## Arabidopsis thaliana NCL – Sodium/calcium exchanger NCL [Q8L636]

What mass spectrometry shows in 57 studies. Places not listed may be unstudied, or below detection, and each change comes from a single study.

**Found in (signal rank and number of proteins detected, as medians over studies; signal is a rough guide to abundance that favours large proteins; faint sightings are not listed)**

leaf trichomes; rank 58 of 940 (1 study)
seed; rank 1200 of 7800 (1 study)
root; rank 1100 of 5700 (6 studies, 950 to 1600)
cell suspension culture; rank 1100 of 4800 (1 study)
shoot; rank 1100 of 4400 (5 studies, 690 to 1300)
whole plant; rank 1200 of 4600 (5 studies, 750 to 4800)
leaf; rank 950 of 2600 (10 studies, middle half 740 to 1200)
leaf epidermis (Arabidopsis thaliana with Fusarium graminearum); rank 1200 of 3600 (1 study)
seedling; rank 1300 of 4200 (16 studies, middle half 940 to 1500)
seedling (Arabidopsis thaliana with Actinacidiphila bryophytorum); rank 1100 of 2400 (1 study)
seedling (Arabidopsis thaliana with Actinacidiphila cocklensis); rank 1100 of 2400 (1 study)
cultured cells; rank 1500 of 3500 (3 studies, 1300 to 1800)
rosette; rank 1800 of 4600 (2 studies, 1400 to 2200)
leaf epidermis; rank 1600 of 3700 (1 study)
dry seed; rank 1600 of 2800 (1 study)

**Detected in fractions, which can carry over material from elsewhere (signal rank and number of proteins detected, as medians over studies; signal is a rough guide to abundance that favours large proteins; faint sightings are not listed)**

leaf, Golgi apparatus; rank 46 of 730 (1 study)
root, plasma membrane; rank 160 of 4800 (1 study)
cultured cells, clathrin-coated vesicles; rank 230 of 3400 (1 study)
inflorescence, nuclei-enriched extract; rank 320 of 3200 (1 study)
leaf, membranes; rank 310 of 2000 (2 studies, 290 to 340)
seed, polysomes; rank 860 of 5300 (1 study)
chloroplasts; rank 1000 of 3700 (1 study)
seed, monosomes; rank 1700 of 6300 (1 study)

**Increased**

pNHP1 line vs wild type — leaves of 28-day-old Arabidopsis thaliana plants — 1.8x (n=3)
pNHP2 line vs wild type — leaves of 28-day-old Arabidopsis thaliana plants — 2.4x (n=3)

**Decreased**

150 mM NaCl for 2 days vs untreated, in Col-0 — seedlings of Arabidopsis thaliana Col-0 — 1.5x (n=3)

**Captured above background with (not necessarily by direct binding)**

SWP73B-YFP pull-down vs YFP-only control — anti-GFP pull-downs from three-week-old Arabidopsis thaliana plants — 2.4x (n=6)
SWP73A-YFP pull-down vs YFP-only control — anti-GFP pull-downs from three-week-old Arabidopsis thaliana plants — 3.8x (n=6)
SWI3D-YFP pull-down vs YFP-only control — anti-GFP pull-downs from three-week-old Arabidopsis thaliana plants — 2.2x (n=3)

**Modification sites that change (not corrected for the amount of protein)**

K191 ubiquitination (K-ε-GG) (Q8L636): dexamethasone (10 µM, 6 h, VND7 induction) vs mock, in VND7-VP16-GR line — 10-day-old Arabidopsis thaliana seedlings — 3.8x higher (n=4)
K353 ubiquitination (K-ε-GG) (Q8L636): dexamethasone (10 µM, 6 h, VND7 induction) vs mock, in VND7-VP16-GR line — 10-day-old Arabidopsis thaliana seedlings — 1.7x higher (n=4)